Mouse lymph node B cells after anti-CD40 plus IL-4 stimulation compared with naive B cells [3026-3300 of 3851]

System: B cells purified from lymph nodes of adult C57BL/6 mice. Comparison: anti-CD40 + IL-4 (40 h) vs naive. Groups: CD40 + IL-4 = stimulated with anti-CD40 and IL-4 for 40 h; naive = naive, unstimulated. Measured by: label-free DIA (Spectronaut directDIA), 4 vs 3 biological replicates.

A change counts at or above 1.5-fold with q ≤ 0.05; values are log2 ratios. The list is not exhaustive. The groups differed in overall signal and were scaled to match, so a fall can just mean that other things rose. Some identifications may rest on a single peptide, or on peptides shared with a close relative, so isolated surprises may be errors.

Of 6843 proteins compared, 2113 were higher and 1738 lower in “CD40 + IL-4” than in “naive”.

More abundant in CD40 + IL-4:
gene	description	log2_fold_change	q
Tmem147	BOS complex subunit TMEM147	+0.9	0.009
Ripk3	Receptor-interacting serine/threonine-protein kinase 3	+0.9	4e-05
Mak16	Protein MAK16 homolog	+0.9	4e-05
Fcf1	rRNA-processing protein FCF1 homolog	+0.9	0.0003
Rnaset2a/Rnaset2b	Ribonuclease T2-A	+0.9	0.0004
Orc2	Origin recognition complex subunit 2	+0.9	0.005
Cinp	Cyclin-dependent kinase 2-interacting protein	+0.9	0.03
Dnajb5	DnaJ homolog subfamily B member 5	+0.9	0.03
Ctdnep1	CTD nuclear envelope phosphatase 1	+0.9	0.002
Tuba1b	Tubulin alpha-1B chain	+0.9	0.0005
Oxct1	Succinyl-CoA:3-ketoacid coenzyme A transferase 1, mitochondrial	+0.9	0.0003
Pdia6	Protein disulfide-isomerase A6	+0.9	6e-06
Tnip2	TNFAIP3-interacting protein 2	+0.9	0.0004
Mocs3	Adenylyltransferase and sulfurtransferase MOCS3	+0.9	0.0008
Utp15	U3 small nucleolar RNA-associated protein 15 homolog	+0.9	1e-05
Fsaf1	40S small subunit processome assembly factor 1	+0.9	0.0009
Rpl39	Large ribosomal subunit protein eL39	+0.9	0.001
Rpl36	Large ribosomal subunit protein eL36	+0.9	0.0003
Spryd7	SPRY domain-containing protein 7	+0.9	0.001
Nagpa	N-acetylglucosamine-1-phosphodiester alpha-N-acetylglucosaminidase	+0.9	0.02
Eif3a	Eukaryotic translation initiation factor 3 subunit A	+0.9	1e-05
Ghitm	Growth hormone-inducible transmembrane protein	+0.9	4e-05
Slc7a6os	Probable RNA polymerase II nuclear localization protein SLC7A6OS	+0.9	0.0004
Zfp62	Zinc finger protein 62	+0.9	0.03
Mrps14	Small ribosomal subunit protein uS14m	+0.9	0.0007
Anapc11	Anaphase-promoting complex subunit 11	+0.9	0.008
Pgam1	Phosphoglycerate mutase 1	+0.9	0.04
Nepro	Nucleolus and neural progenitor protein	+0.9	0.0007
Ssr1	Translocon-associated protein subunit alpha	+0.9	0.002
Fbrs	Probable fibrosin-1	+0.9	0.01
Csnk2b	Casein kinase II subunit beta	+0.9	0.0006
Cyb5b	Cytochrome b5 type B	+0.9	0.0003
Zmym4	Zinc finger MYM-type protein 4	+0.9	0.001
Mrpl11	Large ribosomal subunit protein uL11m	+0.9	2e-05
Mrps11	Small ribosomal subunit protein uS11m	+0.9	0.0001
Dtx3l	E3 ubiquitin-protein ligase DTX3L	+0.9	4e-05
Rnf34	E3 ubiquitin-protein ligase RNF34	+0.9	0.007
Msh6	DNA mismatch repair protein Msh6	+0.9	0.0002
Eif3e	Eukaryotic translation initiation factor 3 subunit E	+0.8	3e-05
Fkbp4	Peptidyl-prolyl cis-trans isomerase FKBP4	+0.8	0.002
Mrpl10	Large ribosomal subunit protein uL10m	+0.8	0.0006
Naa50	N-alpha-acetyltransferase 50	+0.8	0.0001
Chchd10	Q2CHCH domain-containing protein	+0.8	0.03
Zmym1	A2A7Zinc finger, MYM domain containing 1	+0.8	0.008
Mrto4	mRNA turnover protein 4 homolog	+0.8	2e-05
Ergic3	Endoplasmic reticulum-Golgi intermediate compartment protein 3	+0.8	0.002
Dhx36	ATP-dependent DNA/RNA helicase DHX36	+0.8	3e-05
Rcl1	RNA 3'-terminal phosphate cyclase-like protein	+0.8	4e-05
Npm3	Nucleoplasmin-3	+0.8	0.002
Nmd3	60S ribosomal export protein NMD3	+0.8	7e-05
Rpl5	Large ribosomal subunit protein uL18	+0.8	7e-06
Wdr74	WD repeat-containing protein 74	+0.8	0.0003
Surf2	Surfeit locus protein 2	+0.8	0.004
Aaas	Aladin	+0.8	0.0004
Rpl7a	Large ribosomal subunit protein eL8	+0.8	3e-05
Herpud1	Homocysteine-responsive endoplasmic reticulum-resident ubiquitin-like domain member 1 protein	+0.8	0.007
Hmbs	Porphobilinogen deaminase	+0.8	0.0009
Rps4x	Small ribosomal subunit protein eS4	+0.8	4e-05
Txnip	Thioredoxin-interacting protein	+0.8	0.02
Oga	Protein O-GlcNAcase	+0.8	0.0004
Abca3	Phospholipid-transporting ATPase ABCA3	+0.8	0.03
Eif2s1	Eukaryotic translation initiation factor 2 subunit 1	+0.8	7e-05
Ltn1	E3 ubiquitin-protein ligase listerin	+0.8	0.0004
Rpl23a	Large ribosomal subunit protein uL23	+0.8	5e-05
Man2a2	Alpha-mannosidase 2x	+0.8	0.04
Mtmr4	Phosphatidylinositol-3,5-bisphosphate 3-phosphatase MTMR4	+0.8	0.006
Wdr3	WD repeat-containing protein 3	+0.8	3e-05
Mad2l1bp	MAD2L1-binding protein	+0.8	0.002
Zbp1	Z-DNA-binding protein 1	+0.8	0.003
Rtf2	Replication termination factor 2	+0.8	0.001
Rere	Arginine-glutamic acid dipeptide repeats protein	+0.8	0.003
Kif3b	Kinesin-like protein KIF3B	+0.8	0.01
Aar2	Protein AAR2 homolog	+0.8	0.005
Rrp9	U3 small nucleolar RNA-interacting protein 2	+0.8	3e-05
Golga5	Golgin subfamily A member 5	+0.8	0.0005
Hyou1	Hypoxia up-regulated protein 1	+0.8	4e-05
Mrps21	Small ribosomal subunit protein bS21m	+0.8	0.0006
Ppp1r12c	Protein phosphatase 1 regulatory subunit 12C	+0.8	0.003
Yars1	Tyrosine--tRNA ligase, cytoplasmic	+0.8	0.001
Serf2	Small EDRK-rich factor 2	+0.8	0.001
Brwd3	Bromodomain and WD repeat-containing protein 3	+0.8	0.001
Eif5a	Eukaryotic translation initiation factor 5A-1	+0.8	0.0001
Kiaa2013	Uncharacterized protein KIAA2013	+0.8	0.0004
Huwe1	E3 ubiquitin-protein ligase HUWE1	+0.8	2e-05
Pus10	tRNA pseudouridine synthase Pus10	+0.8	0.002
Kars1	Lysine--tRNA ligase	+0.8	2e-05
Bmp2k	BMP-2-inducible protein kinase	+0.8	0.0004
Cdk7	Cyclin-dependent kinase 7	+0.8	0.0003
Kri1	Protein KRI1 homolog	+0.8	0.0004
Katnal2	Katanin p60 ATPase-containing subunit A-like 2	+0.8	0.0002
Rpl27	Large ribosomal subunit protein eL27	+0.8	0.0002
Lars2	Probable leucine--tRNA ligase, mitochondrial	+0.8	0.0003
Gcc2	GRIP and coiled-coil domain-containing protein 2	+0.8	0.03
Cdan1	Codanin-1	+0.8	0.0006
Odr4	Protein odr-4 homolog	+0.8	0.002
Pus7l	Pseudouridylate synthase PUS7L	+0.8	0.0002
Rabgap1l	Rab GTPase-activating protein 1-like	+0.8	0.001
Pabpc1	Polyadenylate-binding protein 1	+0.8	4e-05
Abcf1	ATP-binding cassette sub-family F member 1	+0.8	1e-05
Haus2	HAUS augmin-like complex subunit 2	+0.8	0.01
Bcor	BCL-6 corepressor	+0.8	0.002
Ccnl1	Cyclin-L1	+0.8	0.007
Mtg1	Mitochondrial ribosome-associated GTPase 1	+0.8	0.02
Dad1	Dolichyl-diphosphooligosaccharide--protein glycosyltransferase subunit DAD1	+0.8	0.02
Bcl9l	B-cell CLL/lymphoma 9-like protein	+0.8	0.003
Get4	Golgi to ER traffic protein 4 homolog	+0.8	9e-05
Abt1	Activator of basal transcription 1	+0.8	0.0002
Rpl12	Large ribosomal subunit protein uL11	+0.8	2e-05
Yif1a	Protein YIF1A	+0.8	0.01
Eif2b5	Translation initiation factor eIF2B subunit epsilon	+0.8	0.0001
Cct8	T-complex protein 1 subunit theta	+0.8	0.0001
Dph6	Diphthine--ammonia ligase	+0.8	0.006
Naa16	N-alpha-acetyltransferase 16, NatA auxiliary subunit	+0.8	0.01
Sypl1	Synaptophysin-like protein 1	+0.8	0.002
Eef1a1	Elongation factor 1-alpha 1	+0.8	0.0001
Slc30a7	Zinc transporter 7	+0.8	0.006
Tacc2	Transforming acidic coiled-coil-containing protein 2	+0.8	0.02
Nsun2	RNA cytosine C(5)-methyltransferase NSUN2	+0.8	0.001
Ypel5	Protein yippee-like 5	+0.8	0.003
Pole3	DNA polymerase epsilon subunit 3	+0.8	0.0002
Pou2af1	POU domain class 2-associating factor 1	+0.8	0.02
Kti12	Protein KTI12 homolog	+0.8	0.0001
Eif3b	Eukaryotic translation initiation factor 3 subunit B	+0.8	1e-05
Tpst1	Protein-tyrosine sulfotransferase 1	+0.8	0.01
Slx9	Ribosome biogenesis protein SLX9 homolog	+0.8	6e-05
Atrx	Transcriptional regulator ATRX	+0.8	5e-05
Polr3e	DNA-directed RNA polymerase III subunit RPC5	+0.8	0.001
Cog7	Conserved oligomeric Golgi complex subunit 7	+0.8	0.002
Man1b1	Endoplasmic reticulum mannosyl-oligosaccharide 1,2-alpha-mannosidase	+0.8	0.002
Bysl	Bystin	+0.8	3e-05
Sugt1	Protein SGT1 homolog	+0.8	3e-05
Rps18	Small ribosomal subunit protein uS13	+0.8	3e-05
Ptpra	Receptor-type tyrosine-protein phosphatase alpha	+0.8	0.004
Aarsd1	Alanyl-tRNA editing protein Aarsd1	+0.8	0.001
Rnaseh2a	Ribonuclease H2 subunit A	+0.8	0.0002
Mrpl39	Large ribosomal subunit protein mL39	+0.8	0.0001
Spty2d1	Protein SPT2 homolog	+0.8	0.0003

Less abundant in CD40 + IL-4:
gene_name	protein	log2_fold_change	q
Mapk3	Mitogen-activated protein kinase 3	-0.8	0.0001
Acads	Short-chain specific acyl-CoA dehydrogenase, mitochondrial	-0.8	5e-05
Actl6a	Actin-like protein 6A	-0.8	9e-05
Hcfc1	Host cell factor 1	-0.8	9e-06
Ccar2	Cell cycle and apoptosis regulator protein 2	-0.8	0.0001
Pts	6-pyruvoyl tetrahydrobiopterin synthase	-0.8	0.0004
Arpc4	Actin-related protein 2/3 complex subunit 4	-0.8	0.0001
Pcnt	Pericentrin	-0.8	0.0003
Ctbp1	C-terminal-binding protein 1	-0.8	0.003
Spcs1	Signal peptidase complex subunit 1	-0.8	0.002
Get3	ATPase GET3	-0.8	0.001
Prpf19	Pre-mRNA-processing factor 19	-0.8	6e-05
Stag2	Cohesin subunit SA-2	-0.8	0.0001
Znf318	Zinc finger protein 318	-0.8	0.0004
Zer1	Protein zer-1 homolog	-0.8	0.009
Camk2d	Calcium/calmodulin-dependent protein kinase type II subunit delta	-0.8	0.0002
Pithd1	PITH domain-containing protein 1	-0.8	0.002
Mcur1	Mitochondrial calcium uniporter regulator 1	-0.8	0.005
Csnk1g2	Casein kinase I isoform gamma-2	-0.8	0.02
Iqgap3	B9IQ motif containing GTPase activating protein 3	-0.8	0.0006
Tor1b	Torsin-1B	-0.8	0.002
Ppp2r5c	Serine/threonine-protein phosphatase 2A 56 kDa regulatory subunit gamma isoform	-0.8	0.0007
Ctnnbl1	Beta-catenin-like protein 1	-0.8	2e-05
Hdgf	Hepatoma-derived growth factor	-0.8	0.0001
Ccdc22	Coiled-coil domain-containing protein 22	-0.8	5e-05
Pdxk	Pyridoxal kinase	-0.8	0.0007
Vma21	Vacuolar ATPase assembly integral membrane protein Vma21	-0.8	0.04
Rabep2	Rab GTPase-binding effector protein 2	-0.8	0.0002
Prdx3	Thioredoxin-dependent peroxide reductase, mitochondrial	-0.8	0.0001
Vps11	Vacuolar protein sorting-associated protein 11 homolog	-0.8	0.0001
Polr2c	DNA-directed RNA polymerase II subunit RPB3	-0.8	9e-05
Septin9	Septin-9	-0.8	0.0001
Pik3ap1	Phosphoinositide 3-kinase adapter protein 1	-0.8	0.0004
Sh3bgrl	Adapter Sh3bgrl	-0.8	0.007
Actn1	Alpha-actinin-1	-0.8	7e-05
Toe1	Target of EGR1 protein 1	-0.8	0.0004
Ube3b	Ubiquitin-protein ligase E3B	-0.8	0.003
Nudt21	Cleavage and polyadenylation specificity factor subunit 5	-0.8	6e-05
Abcb10	ATP-binding cassette sub-family B member 10, mitochondrial	-0.8	0.0007
Scamp3	Secretory carrier-associated membrane protein 3	-0.8	0.0002
Snrpd1	Small nuclear ribonucleoprotein Sm D1	-0.8	0.0002
Mpg	DNA-3-methyladenine glycosylase	-0.8	0.003
Stag1	Cohesin subunit SA-1	-0.8	0.0003
Scaf4	SR-related and CTD-associated factor 4	-0.8	0.001
Dhx9	ATP-dependent RNA helicase A	-0.8	0.0006
Ndufb1	NADH dehydrogenase [ubiquinone] 1 beta subcomplex subunit 1	-0.8	0.009
Vamp2	Vesicle-associated membrane protein 2	-0.8	0.007
Arrb2	Beta-arrestin-2	-0.8	0.002
Rap2c	Ras-related protein Rap-2c	-0.8	0.001
Iars2	Isoleucine--tRNA ligase, mitochondrial	-0.8	2e-05
Ckap4	Cytoskeleton-associated protein 4	-0.8	0.006
Cbr4	3-oxoacyl-[acyl-carrier-protein] reductase	-0.8	0.003
Ncbp2	Nuclear cap-binding protein subunit 2	-0.8	0.0006
Sun1	SUN domain-containing protein 1	-0.8	0.009
Leng1	Leukocyte receptor cluster member 1 homolog	-0.8	0.008
Mcat	Malonyl-CoA-acyl carrier protein transacylase, mitochondrial	-0.8	0.05
Tinf2	TERF1-interacting nuclear factor 2	-0.8	0.001
Polm	DNA-directed DNA/RNA polymerase mu	-0.8	0.02
Fdxr	NADPH:adrenodoxin oxidoreductase, mitochondrial	-0.8	5e-05
Wdr5	WD repeat-containing protein 5	-0.8	4e-05
Ap3m1	AP-3 complex subunit mu-1	-0.8	0.0008
Pin4	Peptidyl-prolyl cis-trans isomerase NIMA-interacting 4	-0.8	0.002
Fahd2a	Oxaloacetate tautomerase Fahd2a, mitochondrial	-0.8	0.0005
Sidt2	SID1 transmembrane family member 2	-0.8	0.002
Mtarc2	Mitochondrial amidoxime reducing component 2	-0.7	0.002
Cybb	NADPH oxidase 2	-0.7	0.0005
Pnpla7	Patatin-like phospholipase domain-containing protein 7	-0.7	0.02
Hacd2	Very-long-chain (3R)-3-hydroxyacyl-CoA dehydratase 2	-0.7	0.004
Arid4a	AT-rich interactive domain-containing protein 4A	-0.7	0.0009
Anp32e	Acidic leucine-rich nuclear phosphoprotein 32 family member E	-0.7	0.002
Shoc2	Leucine-rich repeat protein SHOC-2	-0.7	0.001
Bet1	BET1 homolog	-0.7	0.004
Srsf3	Serine/arginine-rich splicing factor 3	-0.7	0.0002
Eif1b	Eukaryotic translation initiation factor 1b	-0.7	0.01
Wdr11	WD repeat-containing protein 11	-0.7	0.0005
Adrm1	Proteasomal ubiquitin receptor ADRM1	-0.7	0.0001
Zmym2	Zinc finger MYM-type protein 2	-0.7	0.001
Ndufa11	NADH dehydrogenase [ubiquinone] 1 alpha subcomplex subunit 11	-0.7	0.0005
Hs1bp3	HCLS1-binding protein 3	-0.7	0.002
Sae1	SUMO-activating enzyme subunit 1	-0.7	0.0002
Eci2	Enoyl-CoA delta isomerase 2	-0.7	0.0002
Hsd17b10	3-hydroxyacyl-CoA dehydrogenase type-2	-0.7	5e-05
Aldh6a1	Methylmalonate-semialdehyde/malonate-semialdehyde dehydrogenase [acylating], mitochondrial	-0.7	0.003
Rap1gds1	Rap1 GTPase-GDP dissociation stimulator 1	-0.7	8e-05
Alg11	GDP-Man:Man(3)GlcNAc(2)-PP-Dol alpha-1,2-mannosyltransferase	-0.7	0.02
Sgk3	Serine/threonine-protein kinase Sgk3	-0.7	0.01
Arhgef7	Rho guanine nucleotide exchange factor 7	-0.7	8e-05
Znf746	Zinc finger protein 746	-0.7	0.01
Tsn	Translin	-0.7	0.0002
Mettl3	N(6)-adenosine-methyltransferase catalytic subunit METTL3	-0.7	0.0001
Akna	Microtubule organization protein AKNA	-0.7	0.001
Hsd17b8	(3R)-3-hydroxyacyl-CoA dehydrogenase	-0.7	0.0001
Anxa4	Annexin A4	-0.7	0.03
Vps13c	Intermembrane lipid transfer protein VPS13C	-0.7	0.006
Htra2	Serine protease HTRA2, mitochondrial	-0.7	0.0001
Fibp	Acidic fibroblast growth factor intracellular-binding protein	-0.7	0.02
Map2k2	Dual specificity mitogen-activated protein kinase kinase 2	-0.7	0.003
Helz2	3'-5' exoribonuclease HELZ2	-0.7	4e-05
Hagh	Hydroxyacylglutathione hydrolase, mitochondrial	-0.7	0.001
Lrba	Lipopolysaccharide-responsive and beige-like anchor protein	-0.7	0.001
Vps18	Vacuolar protein sorting-associated protein 18 homolog	-0.7	0.0002
Hps5	BLOC-2 complex member HPS5	-0.7	0.002
Apip	Methylthioribulose-1-phosphate dehydratase	-0.7	0.001
Cyb5r1	NADH-cytochrome b5 reductase 1	-0.7	0.002
Arhgap27	Rho GTPase-activating protein 27	-0.7	0.0003
Akr1a1	Aldo-keto reductase family 1 member A1	-0.7	0.0002
Psd4	PH and SEC7 domain-containing protein 4	-0.7	5e-05
Acadvl	Very long-chain specific acyl-CoA dehydrogenase, mitochondrial	-0.7	9e-05
Slc35a3	UDP-N-acetylglucosamine transporter	-0.7	0.05
Angel2	Protein angel homolog 2	-0.7	0.0002
Snx17	Sorting nexin-17	-0.7	0.0007
Pycard	Apoptosis-associated speck-like protein containing a CARD	-0.7	0.0001
Leng8	Leukocyte receptor cluster member 8 homolog	-0.7	0.0003
Myl12b	Myosin regulatory light chain 12B	-0.7	0.0002
Ncoa6	Nuclear receptor coactivator 6	-0.7	0.001
Tada2b	D3Z4Transcriptional adapter	-0.7	0.004
Tbc1d20	TBC1 domain family member 20	-0.7	0.004
Glul	Glutamine synthetase	-0.7	0.04
Aco2	Aconitate hydratase, mitochondrial	-0.7	6e-05
Lpgat1	Acyl-CoA:lysophosphatidylglycerol acyltransferase 1	-0.7	0.02
Ndufs3	NADH dehydrogenase [ubiquinone] iron-sulfur protein 3, mitochondrial	-0.7	0.0008
Cfap20	Cilia- and flagella-associated protein 20	-0.7	0.0001
Znf740	Zinc finger protein 740	-0.7	0.01
Cd200	OX-2 membrane glycoprotein	-0.7	0.005
Tmem230	Transmembrane protein 230	-0.7	0.01
Dlgap4	Disks large-associated protein 4	-0.7	0.002
Smarce1	SWI/SNF-related matrix-associated actin-dependent regulator of chromatin subfamily E member 1	-0.7	8e-05
S100a11	Protein S100-A11	-0.7	0.005
Man2a1	Alpha-mannosidase 2	-0.7	0.0001
Hexb	Beta-hexosaminidase subunit beta	-0.7	0.002
Sp110	Sp110 nuclear body protein	-0.7	3e-05
Ahcy	Adenosylhomocysteinase	-0.7	0.0005
Scrn2	Secernin-2	-0.7	0.002
Nprl3	GATOR1 complex protein NPRL3	-0.7	0.02
Lamtor2	Ragulator complex protein LAMTOR2	-0.7	0.0004
Mccc1	Methylcrotonoyl-CoA carboxylase subunit alpha, mitochondrial	-0.7	0.0005
Vrk1	Serine/threonine-protein kinase VRK1	-0.7	2e-05
Hus1	Checkpoint protein HUS1	-0.7	0.001